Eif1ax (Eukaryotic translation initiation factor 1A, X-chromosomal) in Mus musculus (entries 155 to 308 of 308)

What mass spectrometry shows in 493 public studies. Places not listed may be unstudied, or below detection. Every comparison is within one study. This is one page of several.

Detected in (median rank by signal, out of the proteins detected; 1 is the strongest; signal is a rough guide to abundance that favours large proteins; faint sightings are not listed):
* tibialis anterior muscle  no. 1500 of 3000 (1 study)
* podocytes  no. 2300 of 7400 (1 study)
* bEnd.3 cells  no. 2000 of 5300 (2 studies, 1800 to 2100)
* pelvis  no. 2200 of 6100 (1 study)
* frontal cortex  no. 1800 of 4200 (1 study)
* spleen T cells  no. 1600 of 3300 (1 study)
* spinal cord  no. 2000 of 5300 (2 studies, 1800 to 2200)
* aorta  no. 1900 of 4600 (2 studies, 1700 to 2100)
* AML12 cells  no. 2100 of 5800 (2 studies, 1700 to 2600)
* visceral adipose tissue  no. 2200 of 6300 (2 studies, 1800 to 2700)
* jejunum  no. 2100 of 5400 (3 studies, 620 to 3300)
* MIN6 cells  no. 2600 of 8300 (1 study)
* cerebral cortex  no. 2100 of 5600 (8 studies, middle half 1500 to 2300)
* skeletal muscle  no. 1700 of 3700 (8 studies, middle half 1500 to 1800)
* corpus callosum  no. 2000 of 5100 (2 studies, 1900 to 2100)
* brown adipose tissue  no. 2100 of 5300 (7 studies, 1400 to 3600)
* liver sinusoidal endothelial cells  no. 2300 of 6500 (1 study)
* KP-1 cells  no. 1700 of 3600 (1 study)
* cortical neurons (Mus musculus with West Nile virus)  no. 2000 of 4800 (1 study)
* calvaria  no. 2000 of 4600 (1 study)
* macrophages  no. 2200 of 5500 (2 studies, 1800 to 2600)
* glomeruli  no. 3000 of 9700 (1 study)
* quadriceps muscle  no. 1800 of 3600 (2 studies, 1200 to 2500)
* paw skin  no. 2600 of 6900 (2 studies, 2100 to 3000)
* astrocytes  no. 2500 of 6800 (2 studies, 1900 to 3200)
* heart left ventricle  no. 2100 of 4700 (2 studies, 1500 to 2700)
* small intestine epithelium  no. 2100 of 4200 (2 studies, 1600 to 2500)
* spleen B cells  no. 2400 of 5900 (2 studies, 1100 to 3700)
* hippocampus  no. 2200 of 4800 (23 studies, middle half 1700 to 2700)
* soleus muscle  no. 2200 of 5000 (3 studies, 1700 to 2900)
* striatum  no. 2400 of 5700 (3 studies, 1400 to 4000)
* lymph node T cells  no. 2700 of 7000 (1 study)
* left atrium  no. 2300 of 5300 (2 studies, 2000 to 2600)
* brain  no. 2500 of 5800 (21 studies, middle half 2100 to 2900)
* hypothalamus  no. 2700 of 6600 (4 studies, 600 to 3600)
* Neuro-2a cells  no. 2400 of 5200 (2 studies, 1500 to 3300)
* epididymal white adipose tissue  no. 2600 of 6100 (2 studies, 1100 to 4100)
* cultured microglia  no. 2800 of 7000 (1 study)
* superior mesenteric artery  no. 1600 of 2400 (1 study)
* peritoneal mast cells  no. 2300 of 4700 (1 study)
* left ventricle  no. 2300 of 4900 (4 studies, 1900 to 3000)
* primary neurons  no. 3200 of 9200 (1 study)
* adipose tissue  no. 2800 of 6500 (1 study)
* right atrium  no. 2600 of 5500 (2 studies, 2100 to 3200)
* pancreatic epithelial cells  no. 2600 of 5400 (1 study)
* cortico-hippocampal neurons  no. 2200 of 3800 (1 study)
* gastrocnemius muscle  no. 2300 of 4100 (3 studies, 1300 to 2400)
* neuroblastoma tumor  no. 3300 of 8200 (2 studies, 550 to 6100)
* T-cell blasts  no. 2300 of 4100 (1 study)
* subcutaneous adipose tissue  no. 3500 of 8700 (1 study)
* ML-1 cells  no. 3200 of 7000 (1 study)
* right ventricle  no. 2700 of 4900 (3 studies, 1900 to 3000)
* nucleus accumbens  no. 2900 of 5400 (1 study)
* brainstem  no. 2200 of 3300 (1 study)
* circle of Willis  no. 2500 of 4000 (1 study)
* B16 cells  no. 3100 of 5600 (1 study)
* brain endothelial cells  no. 3400 of 6400 (2 studies, 3100 to 3600)
* subcutaneous white adipose tissue  no. 3500 of 6100 (3 studies, 2800 to 3900)
* activated B cells  no. 4000 of 7800 (2 studies, 3700 to 4400)
* LLC cells  no. 3500 of 5500 (1 study)
* BMA3.1A7 cells  no. 3600 of 5500 (1 study)
* embryo head  no. 4400 of 7400 (1 study)
* sciatic nerve  no. 4700 of 7000 (3 studies, 2000 to 4700)
* thalamus  no. 6100 of 8800 (1 study)

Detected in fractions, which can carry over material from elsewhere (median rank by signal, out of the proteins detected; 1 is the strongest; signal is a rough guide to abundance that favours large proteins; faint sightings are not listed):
* C2C12 cells, cytoplasm  no. 140 of 6900 (1 study)
* blood plasma, extracellular vesicles  no. 120 of 1500 (1 study)
* brain microvessels, microvascular fragments  no. 570 of 9100 (1 study)
* bone marrow, cytoplasm  no. 650 of 7300 (1 study)
* embryonic stem cells, cytosol  no. 550 of 3300 (1 study)
* mesothelial cells, cytosol  no. 640 of 4200 (1 study)
* embryonic stem cells, nucleus  no. 750 of 5400 (2 studies, 540 to 960)
* C2C12 cells, nucleus  no. 800 of 5800 (1 study)
* embryonic stem cells, chromatin  no. 990 of 7900 (1 study)
* embryonic stem cells, nuclear extract  no. 600 of 2700 (1 study)
* MH-S cells, extracellular vesicles  no. 770 of 4300 (1 study)
* liver, nuclear extract  no. 980 of 6500 (1 study)
* pancreatic cancer cells, culture medium  no. 650 of 2800 (1 study)
* MC38 cells, culture medium  no. 520 of 1800 (1 study)
* small intestinal epithelial cells, cytosol  no. 920 of 4900 (1 study)
* primary hepatocytes, culture medium  no. 710 of 2900 (1 study)
* GT1-7 cells, light organelle pellet  no. 820 of 3500 (1 study)
* lung, nuclear extract  no. 1200 of 7400 (1 study)
* kidney, nuclear extract  no. 1300 of 7200 (1 study)
* cerebral cortex, cytosol  no. 1400 of 8200 (1 study)
* brain and spinal cord, myelin  no. 1000 of 4400 (1 study)
* embryonic fibroblasts, membranes  no. 970 of 3700 (1 study)
* liver, post-nuclear supernatant  no. 990 of 3800 (1 study)
* hippocampus, cytosol  no. 1600 of 7800 (1 study)
* mesothelial cells, membranes  no. 1500 of 6000 (1 study)
* cortical neuron soma, soma  no. 1600 of 5800 (1 study)
* heart left ventricle, soluble fraction  no. 1600 of 5500 (1 study)

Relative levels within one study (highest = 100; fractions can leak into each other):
* thymus 100, spleen 64, lung 40
* liver 100, kidney 67, brain 55
* small intestine 100, liver 90, bone marrow 60, kidney 58, down to brain 26
* dorsal root ganglion 100, paw skin 52, dorsal spinal cord 22, sciatic nerve 12
* fractions of neural stem cells: cytosol 100, whole 51, nucleus 38
* fractions of 4T1 cells: 2800 g pellet 100, large extracellular vesicles 67, small extracellular vesicles 36, blebbisomes 28, down to motile vesicles 7

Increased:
* B cells purified from lymph nodes of adult C57BL/6 mice; anti-IgM (40 h) vs naive: 2× (n=3)
* B cells purified from lymph nodes of adult C57BL/6 mice; anti-IgM + anti-CD40 (40 h) vs naive: 2× (n=3)
* B cells purified from lymph nodes of adult C57BL/6 mice; anti-IgM + anti-CD40 + IL-4 (40 h) vs naive: 2.1× (n=3)
* B cells purified from lymph nodes of adult C57BL/6 mice; anti-IgM + IL-4 (40 h) vs naive: 1.8× (n=3)
* CD8+ T cells from wild-type mice; CD3/CD28 stimulation for 48 h vs not stimulated, Foxk1 knockout: 1.6× (n=4)
* heart tissue of mice; heterozygous Chchd10 mutant knock-in vs wild type: 2× (n=4)
* immortalized bone-marrow-derived macrophages from mice; Pam3CSK4 (100 ng/mL, 6 h) vs untreated: 2.6× (n=3)
* immortalized bone-marrow-derived macrophages from mice; extracellular Kdo2-lipid A (1 ng/mL, 24 h) vs untreated: 2.1× (n=3)
* immortalized bone-marrow-derived macrophages from mice; Pam3CSK4 priming then transfected Kdo2-lipid A vs untreated: 1.7× (n=3)
* liver of C57BL/6N-background mice; Apc/Smad4 intestinal cancer cachexia vs wild-type littermates, females: 1.5× (n=2)
* liver of C57BL/6N-background mice; Apc/Smad4 intestinal cancer cachexia vs wild-type littermates, males: 1.3× (n=2)
* livers of adult female mice after 24 h fasting; hepatocyte Tsc1 knockout with RagA GTP vs wild type: 1.3× (n=4)
* cultured primary mouse mast cells; IL-4 vs untreated: 1.9× (n=4)
* cultured primary mouse mast cells; IgE and IL-4 vs untreated: 1.8× (n=4)
* cultured primary mouse mast cells; IgE and IL-33 vs untreated: 2.5× (n=4)
* cultured primary mouse mast cells; IL-4 and IL-33 vs untreated: 3.6× (n=4)
* cultured primary mouse mast cells; IgE, IL-4 and IL-33 vs untreated: 3.3× (n=4)
* allograft tumors of mouse melanoma cells grown in C57BL/6 mice; Ndufs4 knockout vs non-targeting control: 1.3× (n=4)
* right ventricle of mice; Pkp2 conditional knockout vs control: 1.4× (n=5)
* testis of 21-month-old male C57BL/6J mice; young plasma sEV injection vs PBS injection: 1.6× (n=4)

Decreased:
* primary B cells from mouse lymph nodes; MYCi361 vs untreated, both activated: 1.6× (n=3)
* primary B cells from mouse lymph nodes; activated vs naive: 2× (n=3)
* blastocysts from C57BL/6J female x PWK/PhJ male mice, cultured in vitro from 8-cell embryos vs full-grown oocytes of C57BL/6J female mice; blastocyst vs full-grown oocyte: 2.9× (n=2)
* brain of C57BL/6J mice; 4 weeks vs 1 week of age: 1.8× (n=9)
* decellularized extracellular matrix of colon from mice; DSS colitis day 80 vs healthy: 2.7× (n=5)
* EpCAM+ colonic epithelial cells sorted from distal colon of C57BL/6 mice; wild-type C. rodentium-attached cells (6 dpi) vs uninfected: 1.5× (n=3)
* EpCAM+ colonic epithelial cells sorted from distal colon of C57BL/6 mice; CRM12 C. rodentium-attached cells (6 dpi) vs uninfected: 1.6× (n=3)
* EpCAM+ colonic epithelial cells sorted from distal colon of C57BL/6 mice; C. rodentium-attached vs non-attached cells, wild-type infection at 6 dpi: 1.4× (n=3)
* EpCAM+ colonic epithelial cells sorted from distal colon of C57BL/6 mice; C. rodentium-attached vs non-attached cells, CRM12 infection at 6 dpi: 1.5× (n=3)
* cultured mouse cells with wild-type ZNG1; Beng50 vs untreated, wild-type cells: 1.6× (n=4)
* mouse embryonic fibroblasts and early iPSC colonies during reprogramming with Yamanaka factors; CYLD-deficient vs wild-type, day 3 of reprogramming: 1.5× (n=3)
* mouse EPP2 pancreatic cancer cells with doxycycline-induced Cas9; Ctu1 knockout vs control, both with 50 nM rapamycin: 1.6× (n=5)
* mouse EPP2 pancreatic cancer cells with doxycycline-induced Cas9; Elp3 knockout vs control, both with 50 nM rapamycin: 2.3× (n=5)
* mouse EPP2 pancreatic cancer cells with doxycycline-induced Cas9; 50 nM rapamycin (40 h) vs DMSO in Elp3 knockout cells: 2.1× (n=5)
* neutrophils differentiated from mouse Hoxb8 cells for 4 days vs mouse Hoxb8 cell-derived progenitors, before differentiation; day 4 neutrophils vs day 0 progenitors, control cells: 2.7× (n=3)
* mouse embryonic fibroblast (MEF) cells; osmotic stress (sucrose 450 mosm/L, 24 h) vs control medium, both Bpgm knockdown: 4.6× (n=5)
* mouse NIH-3T3 fibroblasts; valinomycin with oleic acid vs valinomycin alone: quantified only in Valinomycin (n=3)
* serum-free conditioned medium of mouse RAW264.7 macrophage cells; DMXAA (4 h) vs DMSO: 3.9× (n=3)

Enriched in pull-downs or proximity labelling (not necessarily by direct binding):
* brain tissue of wild-type and R6/2 Huntington's disease model mice, co-immunoprecipitation; anti-RBM5 rabbit antibody pull-down vs no-antibody control, wild type: 3.9× (n=4)
* chromatin immunoprecipitates from formaldehyde-crosslinked liver of C57BL/6N mice; BMAL1 pull-down vs IgG control, ZT7: quantified only in BMAL1 ZT7 (n=4)

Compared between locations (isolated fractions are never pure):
* extracellular vesicles from mouse 4T1 breast cancer cells; MoVes vs small EVs: 4.7× lower (n=3)
* extracellular vesicles from mouse 4T1 breast cancer cells; MoVes vs large EVs: 12× lower (n=3)
* Mus musculus; isolated brain endothelial cells vs full brain tissue: 1.6× lower (n=4)
* Mus musculus; GFP-positive interneurons vs GFP-negative cells, both sham: 1.9× lower (n=6)
* Mus musculus; dorsal spinal cord vs dorsal root ganglia: 4.1× lower (n=6)
* Mus musculus nuclear extract; kidney vs liver, ZT10: 2.5× lower (n=3)
* Mus musculus; liver vs brain: 1.8× higher (n=2)
* Mus musculus; lung vs kidney: quantified only in lung (n=3)
* Mus musculus nuclear extract; lung vs liver, ZT10: 1.8× lower (n=3)
* mouse neural stem cells; nucleus vs cytosol: 2.7× lower (n=4)
* Mus musculus; sorted mast cells vs total peritoneal exudate cells: 2.6× lower (n=6)
* Mus musculus; pDC vs cDC1: 1.7× lower (n=4)
* Mus musculus; pDC vs cDC2: 1.7× lower (n=4)
* Mus musculus T-cell blasts; TIS vs parental cell lysate: 5× lower (n=3)
* Mus musculus T-cell blasts; exosomes vs parental cell lysate: 4.3× lower (n=3)

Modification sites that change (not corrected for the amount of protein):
* S21 phosphorylation (Q8BMJ3): cortex of 4-6 week-old mice; TrkC D240A;D242A knock-in vs wild type: 1.4× higher (n=4)
* Y106 phosphotyrosine (Q8BMJ3): mouse NMuMG mammary epithelial cells stably expressing the indicated construct; Fgfr2 lacking exon 18 vs full-length Fgfr2: 1.8× higher (n=3)